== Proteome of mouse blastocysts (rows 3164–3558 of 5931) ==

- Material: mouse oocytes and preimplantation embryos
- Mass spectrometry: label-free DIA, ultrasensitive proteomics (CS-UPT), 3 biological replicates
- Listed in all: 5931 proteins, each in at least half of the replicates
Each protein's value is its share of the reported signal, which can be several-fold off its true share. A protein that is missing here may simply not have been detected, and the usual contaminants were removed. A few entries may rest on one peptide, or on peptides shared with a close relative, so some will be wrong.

gene	protein_name	amount (ppm)	seen_in
Tmed4	Transmembrane emp24 domain-containing protein 4	41	3/3
Tma16	Translation machinery-associated protein 16	41	3/3
Ppp6r3	Serine/threonine-protein phosphatase 6 regulatory subunit 3	41	3/3
Ube2e1	Ubiquitin-conjugating enzyme E2 E1	41	3/3
Dazap1	DAZ-associated protein 1	41	3/3
Dnajc15	DnaJ homolog subfamily C member 15	41	3/3
Brat1	Integrator complex assembly factor BRAT1	41	3/3
Commd3	COMM domain-containing protein 3	41	3/3
Syngr3	Synaptogyrin-3	41	3/3
Dnmt3l	DNA (cytosine-5)-methyltransferase 3-like	41	3/3
Nit2	Omega-amidase NIT2	41	3/3
Slc44a2	Choline transporter-like protein 2	41	3/3
Zfp91	E3 ubiquitin-protein ligase ZFP91	41	3/3
Fam107b	Protein FAM107B	41	3/3
Dynll2	Dynein light chain 2, cytoplasmic	41	3/3
Tmem135	Transmembrane protein 135	41	3/3
Rheb	GTP-binding protein Rheb	41	3/3
Lonp2	Lon protease homolog 2, peroxisomal	41	3/3
Babam2	BRISC and BRCA1-A complex member 2	41	3/3
Med20	Mediator of RNA polymerase II transcription subunit 20	41	3/3
Ptpn21	Tyrosine-protein phosphatase non-receptor type 21	41	3/3
Exosc2	Exosome complex component RRP4	41	3/3
Ss18	Protein SSXT	41	3/3
Plpp3	Phospholipid phosphatase 3	41	3/3
Ilk	Scaffold protein ILK	41	3/3
Chaf1b	Chromatin assembly factor 1 subunit B	41	3/3
Bloc1s3	Biogenesis of lysosome-related organelles complex 1 subunit 3	40	3/3
Eef2k	Eukaryotic elongation factor 2 kinase	40	3/3
Sephs2	Selenide, water dikinase 2	40	3/3
Pepd	Xaa-Pro dipeptidase	40	3/3
Gata3	Trans-acting T-cell-specific transcription factor GATA-3	40	3/3
Noc3l	Nucleolar complex protein 3 homolog	40	3/3
Impact	Protein IMPACT	40	3/3
Cep170b	Centrosomal protein of 170 kDa protein B	40	3/3
Xrn1	5'-3' exoribonuclease 1	40	3/3
Ddx41	Probable ATP-dependent RNA helicase DDX41	40	3/3
Snap29	Synaptosomal-associated protein 29	40	3/3
Rad50	DNA repair protein RAD50	40	3/3
Patj	InaD-like protein	40	3/3
Cmtr2	Cap-specific mRNA (nucleoside-2'-O-)-methyltransferase 2	40	3/3
Trappc4	Trafficking protein particle complex subunit 4	40	3/3
Znf431	Zinc finger protein 431	40	3/3
Rap1b	Ras-related protein Rap-1b	40	3/3
Rflnb	Refilin-B	40	3/3
Ndufb9	NADH dehydrogenase [ubiquinone] 1 beta subcomplex subunit 9	40	3/3
Rbm5	RNA-binding protein 5	40	3/3
Akt3	RAC-gamma serine/threonine-protein kinase	40	3/3
Ubxn8	UBX domain-containing protein 8	40	3/3
Wipf1	WAS/WASL-interacting protein family member 1	40	3/3
Rfpl4a	Ret finger protein-like 4A	40	3/3
Slc35b2	Adenosine 3'-phospho 5'-phosphosulfate transporter 1	40	3/3
Mtfr1l	Mitochondrial fission regulator 1-like	40	3/3
Hs1bp3	HCLS1-binding protein 3	40	3/3
Asns	Asparagine synthetase [glutamine-hydrolyzing]	40	3/3
Slc2a8	Solute carrier family 2, facilitated glucose transporter member 8	40	3/3
Odr4	Protein odr-4 homolog	40	3/3
Depdc7	DEP domain-containing protein 7	40	3/3
Mrps23	Small ribosomal subunit protein mS23	40	3/3
Ndufaf2	NADH dehydrogenase [ubiquinone] 1 alpha subcomplex assembly factor 2	40	3/3
Stambp	STAM-binding protein	40	3/3
Kdm5b	Lysine-specific demethylase 5B	40	3/3
Fam177a1	Protein FAM177A1	40	3/3
Sfxn1	Sideroflexin-1	40	3/3
Zmat2	Zinc finger matrin-type protein 2	40	3/3
Pard6b	Partitioning defective 6 homolog beta	40	3/3
Nufip1	FMR1-interacting protein NUFIP1	40	3/3
Ddx49	Probable ATP-dependent RNA helicase DDX49	40	3/3
Lzic	Protein LZIC	40	3/3
Memo1	Protein MEMO1	40	3/3
Nip7	60S ribosome subunit biogenesis protein NIP7 homolog	40	3/3
Prpf39	Pre-mRNA-processing factor 39	40	3/3
Nck2	Cytoplasmic protein NCK2	40	3/3
Nfrkb	Nuclear factor related to kappa-B-binding protein	40	3/3
Uqcc5	Ubiquinol-cytochrome c reductase complex assembly factor 5	39	3/3
Rab20	Ras-related protein Rab-20	39	3/3
Parp12	Protein mono-ADP-ribosyltransferase PARP12	39	3/3
Tdrkh	Tudor and KH domain-containing protein	39	3/3
Vps13c	Intermembrane lipid transfer protein VPS13C	39	3/3
Actr8	Actin-related protein 8	39	3/3
Mrpl3	Large ribosomal subunit protein uL3m	39	3/3
Smg8	Nonsense-mediated mRNA decay factor SMG8	39	3/3
Ampd2	AMP deaminase 2	39	3/3
Acy1	Aminoacylase-1	39	3/3
Nid1	Nidogen-1	39	3/3
Sar1b	Small COPII coat GTPase SAR1B	39	3/3
Ndufaf5	Arginine-hydroxylase NDUFAF5, mitochondrial	39	3/3
Alg5	Dolichyl-phosphate beta-glucosyltransferase	39	3/3
Ptprf	Receptor-type tyrosine-protein phosphatase F	39	3/3
Prpf38a	Pre-mRNA-splicing factor 38A	39	3/3
Msn	Moesin	39	3/3
Opa3	Optic atrophy 3 protein homolog	39	3/3
Pals2	Protein PALS2	39	3/3
Irgq	Immunity-related GTPase family Q protein	39	3/3
Hm13	Signal peptide peptidase	39	3/3
Rbm7	RNA-binding protein 7	39	3/3
Abcb8	Mitochondrial potassium channel ATP-binding subunit	39	3/3
Mgme1	Mitochondrial genome maintenance exonuclease 1	39	3/3
Tsfm	Elongation factor Ts, mitochondrial	39	3/3
Nt5c2	Cytosolic purine 5'-nucleotidase	39	3/3
Mdp1	Magnesium-dependent phosphatase 1	39	3/3
Chtf18	Chromosome transmission fidelity protein 18 homolog	39	3/3
Stx5	Syntaxin-5	39	3/3
Gpat3	Glycerol-3-phosphate acyltransferase 3	39	3/3
Pts	6-pyruvoyl tetrahydrobiopterin synthase	39	3/3
Parn	Poly(A)-specific ribonuclease PARN	39	3/3
Pcnt	Pericentrin	39	3/3
Mbd3	Methyl-CpG-binding domain protein 3	39	3/3
Polr2l	DNA-directed RNA polymerases I, II, and III subunit RPABC5	39	3/3
Gtf2i	General transcription factor II-I	39	3/3
Adprs	ADP-ribosylhydrolase ARH3	39	3/3
Lsm14b	Protein LSM14 homolog B	39	3/3
Decr1	2,4-dienoyl-CoA reductase [(3E)-enoyl-CoA-producing], mitochondrial	39	3/3
Eif4e2	Eukaryotic translation initiation factor 4E type 2	39	3/3
Mapk14	Mitogen-activated protein kinase 14	39	3/3
Ube2t	Ubiquitin-conjugating enzyme E2 T	39	3/3
Uxs1	UDP-glucuronic acid decarboxylase 1	39	3/3
Qrich1	Transcriptional regulator QRICH1	38	3/3
Ykt6	Synaptobrevin homolog YKT6	38	3/3
Ing4	Inhibitor of growth protein 4	38	3/3
Nedd4	E3 ubiquitin-protein ligase NEDD4	38	3/3
Slc39a7	Zinc transporter SLC39A7	38	3/3
Ndufaf3	NADH dehydrogenase [ubiquinone] 1 alpha subcomplex assembly factor 3	38	3/3
Gga1	ADP-ribosylation factor-binding protein GGA1	38	3/3
Ddx10	Probable ATP-dependent RNA helicase DDX10	38	3/3
Dck	Deoxycytidine kinase	38	3/3
Arrdc1	Arrestin domain-containing protein 1	38	3/3
Cdan1	Codanin-1	38	3/3
Trmt61a	tRNA (adenine(58)-N(1))-methyltransferase catalytic subunit TRMT61A	38	3/3
Nudt16l1	Tudor-interacting repair regulator protein	38	3/3
Med25	Mediator of RNA polymerase II transcription subunit 25	38	3/3
Arl6ip1	ADP-ribosylation factor-like protein 6-interacting protein 1	38	3/3
Dynlt1	Dynein light chain Tctex-type 1	38	3/3
Ifitm3	Interferon-induced transmembrane protein 3	38	3/3
LRWD1	Leucine-rich repeat and WD repeat-containing protein 1	38	3/3
Calu	Calumenin	38	3/3
Brd1	Bromodomain-containing protein 1	38	3/3
Ralb	Ras-related protein Ral-B	38	3/3
Ints1	Integrator complex subunit 1	38	3/3
Rad17	Cell cycle checkpoint protein RAD17	38	3/3
Tle3	Transducin-like enhancer protein 3	38	3/3
Arhgef18	Rho guanine nucleotide exchange factor 18	38	3/3
Golt1b	Vesicle transport protein GOT1B	38	3/3
Orc2	Origin recognition complex subunit 2	38	3/3
Gch1	GTP cyclohydrolase 1	38	3/3
Epb41l3	Band 4.1-like protein 3	38	3/3
Cdk5rap3	CDK5 regulatory subunit-associated protein 3	38	3/3
Rbm4b	RNA-binding protein 4B	38	3/3
Knop1	Lysine-rich nucleolar protein 1	38	3/3
Gtf2h2	General transcription factor IIH subunit 2	38	3/3
Acyp1	Acylphosphatase-1	38	3/3
Hsdl2	Hydroxysteroid dehydrogenase-like protein 2	38	3/3
Cstf2t	Cleavage stimulation factor subunit 2 tau variant	38	3/3
Them4	Acyl-coenzyme A thioesterase THEM4	38	3/3
Maz	Myc-associated zinc finger protein	38	3/3
Mtres1	Mitochondrial transcription rescue factor 1	38	3/3
Drap1	Dr1-associated corepressor	38	3/3
Gcc2	GRIP and coiled-coil domain-containing protein 2	38	3/3
Plekhg3	Pleckstrin homology domain-containing family G member 3	38	3/3
Agpat1	1-acyl-sn-glycerol-3-phosphate acyltransferase alpha	38	3/3
Hexb	Beta-hexosaminidase subunit beta	38	3/3
Serpina3k	Serine protease inhibitor A3K	38	3/3
Ankzf1	tRNA endonuclease ANKZF1	38	3/3
Orc1	Origin recognition complex subunit 1	38	3/3
Gins1	DNA replication complex GINS protein PSF1	38	3/3
Ypel2/Ypel1	Protein yippee-like 2	38	3/3
Mrpl9	Large ribosomal subunit protein bL9m	38	3/3
Paip2b	Polyadenylate-binding protein-interacting protein 2B	38	3/3
Gtf3c2	General transcription factor 3C polypeptide 2	37	3/3
Prmt3	Protein arginine N-methyltransferase 3	37	3/3
Mcm10	Protein MCM10 homolog	37	3/3
Tmx1	Thioredoxin-related transmembrane protein 1	37	3/3
Hexim1	Protein HEXIM1	37	3/3
Prmt6	Protein arginine N-methyltransferase 6	37	3/3
Flot2	Flotillin-2	37	3/3
Edc3	Enhancer of mRNA-decapping protein 3	37	3/3
Eif1ad	Probable RNA-binding protein EIF1AD	37	3/3
Mydgf	Myeloid-derived growth factor	37	3/3
Rbm22	Pre-mRNA-splicing factor RBM22	37	3/3
Erlec1	Endoplasmic reticulum lectin 1	37	3/3
Ppil4	Peptidyl-prolyl cis-trans isomerase-like 4	37	3/3
Ciao2b	Cytosolic iron-sulfur assembly component 2B	37	3/3
Slco3a1	Solute carrier organic anion transporter family member 3A1	37	2/3
Cers5	Ceramide synthase 5	37	3/3
Rmnd1	Required for meiotic nuclear division protein 1 homolog	37	3/3
Polr3c	DNA-directed RNA polymerase III subunit RPC3	37	3/3
Dbi	Acyl-CoA-binding protein	37	3/3
Znf451	E3 SUMO-protein ligase ZNF451	37	3/3
Actn2	Alpha-actinin-2	37	3/3
Tpm1	Tropomyosin alpha-1 chain	37	3/3
Nup62	Nuclear pore glycoprotein p62	37	3/3
Med23	Mediator of RNA polymerase II transcription subunit 23	37	3/3
Maco1	Macoilin	37	3/3
Shmt1	Serine hydroxymethyltransferase, cytosolic	37	3/3
Snx18	Sorting nexin-18	37	3/3
B4galt2	Beta-1,4-galactosyltransferase 2	37	3/3
Zfp36l2	mRNA decay activator protein ZFP36L2	37	3/3
Tax1bp1	Tax1-binding protein 1 homolog	37	3/3
Ranbp10	Ran-binding protein 10	37	3/3
F10	Coagulation factor X	37	3/3
Dnal4	Dynein axonemal light chain 4	37	3/3
Gltp	Glycolipid transfer protein	37	3/3
Elf3	ETS-related transcription factor Elf-3	37	3/3
Lancl2	LanC-like protein 2	37	3/3
Topbp1	DNA topoisomerase 2-binding protein 1	37	3/3
Gsta2	Glutathione S-transferase A2	37	3/3
Dhps	Deoxyhypusine synthase	37	3/3
Rictor	Rapamycin-insensitive companion of mTOR	37	3/3
Mcub	Calcium uniporter regulatory subunit MCUb, mitochondrial	37	3/3
Atp6ap1	V-type proton ATPase subunit S1	37	3/3
Luzp1	Leucine zipper protein 1	37	3/3
Mrpl33	Large ribosomal subunit protein bL33m	37	3/3
Ttc33	Tetratricopeptide repeat protein 33	37	3/3
Med8	Mediator of RNA polymerase II transcription subunit 8	37	3/3
Zc3hc1	Zinc finger C3HC-type protein 1	37	3/3
Rab35	Ras-related protein Rab-35	37	3/3
Spcs3	Signal peptidase complex subunit 3	37	3/3
Ubr7	Putative E3 ubiquitin-protein ligase UBR7	36	3/3
Mrpl1	Large ribosomal subunit protein uL1m	36	3/3
Cacfd1	Calcium channel flower homolog	36	3/3
Grk2	Beta-adrenergic receptor kinase 1	36	3/3
Atg3	Ubiquitin-like-conjugating enzyme ATG3	36	3/3
Triobp	TRIO and F-actin-binding protein	36	3/3
Gata6	Transcription factor GATA-6	36	3/3
Birc6	Dual E2 ubiquitin-conjugating enzyme/E3 ubiquitin-protein ligase BIRC6	36	3/3
Gpatch11	G patch domain-containing protein 11	36	3/3
Cog6	Conserved oligomeric Golgi complex subunit 6	36	3/3
Ints3	Integrator complex subunit 3	36	3/3
Mtus1	Microtubule-associated tumor suppressor 1 homolog	36	3/3
Klf13	Krueppel-like factor 13	36	3/3
Anapc4	Anaphase-promoting complex subunit 4	36	3/3
Vps50	Syndetin	36	3/3
Ciao1	Probable cytosolic iron-sulfur protein assembly protein CIAO1	36	3/3
Herc4	Probable E3 ubiquitin-protein ligase HERC4	36	3/3
Hdhd2	Haloacid dehalogenase-like hydrolase domain-containing protein 2	36	3/3
Sqstm1	Sequestosome-1	36	3/3
Wiz	Protein Wiz	36	3/3
Gcat	2-amino-3-ketobutyrate coenzyme A ligase, mitochondrial	36	3/3
Khdc4	KH homology domain-containing protein 4	36	3/3
Cyrib	CYFIP-related Rac1 interactor B	36	3/3
Emc3	ER membrane protein complex subunit 3	36	3/3
Hook1	Protein Hook homolog 1	36	3/3
Vcan	Versican core protein	36	3/3
Ca14	Carbonic anhydrase 14	36	3/3
Alg13	UDP-N-acetylglucosamine transferase subunit ALG13	36	3/3
Ramac	RNA guanine-N7 methyltransferase activating subunit	36	3/3
Tgs1	Trimethylguanosine synthase	36	3/3
Fig4	Polyphosphoinositide phosphatase	36	3/3
Lss	Lanosterol synthase	36	3/3
Smg1	Serine/threonine-protein kinase SMG1	36	3/3
Utp4	U3 small nucleolar RNA-associated protein 4 homolog	36	3/3
Atp11c	Phospholipid-transporting ATPase 11C	36	3/3
Fibp	Acidic fibroblast growth factor intracellular-binding protein	36	3/3
Gtf2b	Transcription initiation factor IIB	36	3/3
Ttc5	Tetratricopeptide repeat protein 5	36	3/3
Prxl2b	Prostamide/prostaglandin F synthase	36	3/3
Helz	Probable helicase with zinc finger domain	36	3/3
Epb41	Protein 4.1	36	3/3
Tmem192	Transmembrane protein 192	36	3/3
Dpcd	Protein DPCD	36	3/3
Scyl3	Protein-associating with the carboxyl-terminal domain of ezrin	36	3/3
Mfsd1	Lysosomal dipeptide transporter MFSD1	36	3/3
Tead4	Transcriptional enhancer factor TEF-3	36	3/3
Gpkow	G-patch domain and KOW motifs-containing protein	35	3/3
Mrps15	Small ribosomal subunit protein uS15m	35	3/3
Mgat4a	Alpha-1,3-mannosyl-glycoprotein 4-beta-N-acetylglucosaminyltransferase A	35	3/3
Znf568	Zinc finger protein 568	35	3/3
Fnbp1l	Formin-binding protein 1-like	35	3/3
Prorsd1	Prolyl-tRNA synthetase associated domain-containing protein 1	35	3/3
Gnai2	Guanine nucleotide-binding protein G(i) subunit alpha-2	35	3/3
Dctpp1	dCTP pyrophosphatase 1	35	3/3
Stk4	Serine/threonine-protein kinase 4	35	3/3
Sfr1	Swi5-dependent recombination DNA repair protein 1 homolog	35	3/3
Ndufs5	NADH dehydrogenase [ubiquinone] iron-sulfur protein 5	35	3/3
Glyr1	Cytokine-like nuclear factor N-PAC	35	3/3
Pex1	Peroxisomal ATPase PEX1	35	3/3
Mthfs	5-formyltetrahydrofolate cyclo-ligase	35	3/3
Dhcr24	Delta(24)-sterol reductase	35	3/3
Phf6	PHD finger protein 6	35	3/3
Fbp1	Fructose-1,6-bisphosphatase 1	35	3/3
Mrpl54	Large ribosomal subunit protein mL54	35	3/3
Itsn2	Intersectin-2	35	3/3
Arfgef1	Brefeldin A-inhibited guanine nucleotide-exchange protein 1	35	3/3
Polr1g	DNA-directed RNA polymerase I subunit RPA34	35	3/3
Efnb2	Ephrin-B2	35	3/3
Sigmar1	Sigma non-opioid intracellular receptor 1	35	3/3
Kif20b	Kinesin-like protein KIF20B	35	3/3
Gprc5a	Retinoic acid-induced protein 3	35	3/3
Oog3	Oogenesin-3	35	2/3
Ccdc117	Coiled-coil domain-containing protein 117	35	3/3
Rnf115	E3 ubiquitin-protein ligase RNF115	35	3/3
Acsl3	Fatty acid CoA ligase Acsl3	35	3/3
Gstz1	Maleylacetoacetate isomerase	35	3/3
Pop7	Ribonuclease P protein subunit p20	35	3/3
Galnt1	Polypeptide N-acetylgalactosaminyltransferase 1	35	3/3
Fbxo22	F-box only protein 22	35	3/3
Dctn4	Dynactin subunit 4	35	3/3
Fcho2	F-BAR domain only protein 2	35	3/3
Tmem258	Dolichyl-diphosphooligosaccharide--protein glycosyltransferase subunit TMEM258	35	3/3
Utp20	Small subunit processome component 20 homolog	35	3/3
Cops7b	COP9 signalosome complex subunit 7b	35	3/3
Ptgr2	Prostaglandin reductase 2	35	3/3
Tprg1l	Tumor protein p63-regulated gene 1-like protein	35	3/3
Dynll1	Dynein light chain 1, cytoplasmic	35	3/3
Msh4	MutS protein homolog 4	35	3/3
Iscu	Iron-sulfur cluster assembly enzyme ISCU	35	3/3
Mrpl50	Large ribosomal subunit protein mL50	35	3/3
Mcrs1	Microspherule protein 1	35	3/3
Otulin	Ubiquitin thioesterase otulin	35	3/3
Ybx2	Y-box-binding protein 2	35	3/3
Dnajb12	DnaJ homolog subfamily B member 12	35	3/3
Mettl16	RNA N(6)-adenosine-methyltransferase METTL16	35	3/3
Mphosph6	M-phase phosphoprotein 6	35	3/3
Pals1	Protein PALS1	35	3/3
Znf830	Zinc finger protein 830	35	3/3
Capn5	Calpain-5	35	3/3
Lztfl1	Leucine zipper transcription factor-like protein 1	35	3/3
Ascc3	Activating signal cointegrator 1 complex subunit 3	35	3/3
Fyttd1	UAP56-interacting factor	35	3/3
Aak1	AP2-associated protein kinase 1	35	3/3
Pih1d1	PIH1 domain-containing protein 1	35	3/3
Wdr70	WD repeat-containing protein 70	35	3/3
Gpaa1	GPI-anchor transamidase component GPAA1	35	3/3
Trim43c	Tripartite motif-containing protein 43C	35	3/3
Plat	Tissue-type plasminogen activator	35	3/3
Atg13	Autophagy-related protein 13	35	3/3
Enoph1	Enolase-phosphatase E1	35	3/3
Mea1	Male-enhanced antigen 1	35	3/3
Bcat2	Branched-chain-amino-acid aminotransferase, mitochondrial	35	3/3
Acad8	Isobutyryl-CoA dehydrogenase, mitochondrial	34	3/3
Wdr73	Integrator complex assembly factor WDR73	34	3/3
Ccdc25	Coiled-coil domain-containing protein 25	34	3/3
Inpp5f	Phosphatidylinositide phosphatase SAC2	34	3/3
Comtd1	Catechol O-methyltransferase domain-containing protein 1	34	3/3
Xrcc6	X-ray repair cross-complementing protein 6	34	3/3
Arhgap11a	Rho GTPase-activating protein 11A	34	3/3
Znf148	Zinc finger protein 148	34	3/3
Cdk9	Cyclin-dependent kinase 9	34	3/3
Cpsf7	Cleavage and polyadenylation specificity factor subunit 7	34	3/3
Ppp6r1	Serine/threonine-protein phosphatase 6 regulatory subunit 1	34	3/3
Eif3k	Eukaryotic translation initiation factor 3 subunit K	34	3/3
Cux1	Homeobox protein cut-like 1	34	3/3
Rab3gap1	Rab3 GTPase-activating protein catalytic subunit	34	3/3
Rb1cc1	RB1-inducible coiled-coil protein 1	34	3/3
Irf2bp1	Interferon regulatory factor 2-binding protein 1	34	3/3
Snx30	Sorting nexin-30	34	3/3
Shtn1	Shootin-1	34	3/3
Tuft1	Tuftelin	34	3/3
mt-Co3	Cytochrome c oxidase subunit 3	34	3/3
Hnrnph2	Heterogeneous nuclear ribonucleoprotein H2	34	3/3
Znf512	Zinc finger protein 512	34	3/3
Pigt	GPI-anchor transamidase component PIGT	34	3/3
Nck1	SH2/SH3 adapter protein Nck1	34	3/3
Hmgn2	Non-histone chromosomal protein HMG-17	34	3/3
Lpcat3	Lysophospholipid acyltransferase 5	34	3/3
Bscl2	Seipin	34	3/3
Ctps2	CTP synthase 2	34	3/3
Mat1a	S-adenosylmethionine synthase isoform type-1	34	3/3
Trip4	Activating signal cointegrator 1	34	3/3
Dlg3	Disks large homolog 3	34	3/3
Fnta	Protein farnesyltransferase/geranylgeranyltransferase type-1 subunit alpha	34	3/3
Surf2	Surfeit locus protein 2	34	3/3
Hccs	Holocytochrome c-type synthase	34	3/3
Trafd1	TRAF-type zinc finger domain-containing protein 1	34	3/3
Dop1b	Protein DOP1B	34	3/3
Prp4k	Serine/threonine-protein kinase PRP4 homolog	34	3/3
Tbc1d23	TBC1 domain family member 23	34	3/3
Nudcd1	NudC domain-containing protein 1	34	3/3
Smap	Small acidic protein	34	3/3
Anxa4	Annexin A4	34	3/3
Fntb	Protein farnesyltransferase subunit beta	34	3/3
Eola1	Protein EOLA1	34	3/3
Selenot	Thioredoxin reductase-like selenoprotein T	34	3/3
Rpp38	Ribonuclease P protein subunit p38	34	3/3
Yipf4	Protein YIPF4	34	3/3
Q8VCE4	Uncharacterized protein C9orf40 homolog	34	3/3
Tmem230	Transmembrane protein 230	33	3/3
Acbd5	Acyl-CoA-binding domain-containing protein 5	33	3/3
Tmem120a	Transmembrane protein 120A	33	3/3
Taf10	Transcription initiation factor TFIID subunit 10	33	3/3
Ndufb5	NADH dehydrogenase [ubiquinone] 1 beta subcomplex subunit 5, mitochondrial	33	3/3
Zc3h13	Zinc finger CCCH domain-containing protein 13	33	3/3
Abhd5	1-acylglycerol-3-phosphate O-acyltransferase ABHD5	33	3/3
Nipbl	Nipped-B-like protein	33	3/3
Rexo2	Oligoribonuclease, mitochondrial	33	3/3
Cwc15	Spliceosome-associated protein CWC15 homolog	33	3/3
Polrmt	DNA-directed RNA polymerase, mitochondrial	33	3/3
Klhl12	Kelch-like protein 12	33	3/3
Tbcb	Tubulin-folding cofactor B	33	3/3
Pip5k1a	Phosphatidylinositol 4-phosphate 5-kinase type-1 alpha	33	3/3
Pdpr	Pyruvate dehydrogenase phosphatase regulatory subunit, mitochondrial	33	3/3
Abcd3	ATP-binding cassette sub-family D member 3	33	3/3
Stmn1	Stathmin	33	3/3
Msrb3	Methionine-R-sulfoxide reductase B3, mitochondrial	33	3/3
Ints7	Integrator complex subunit 7	33	3/3
Kmt2c	Histone-lysine N-methyltransferase 2C	33	3/3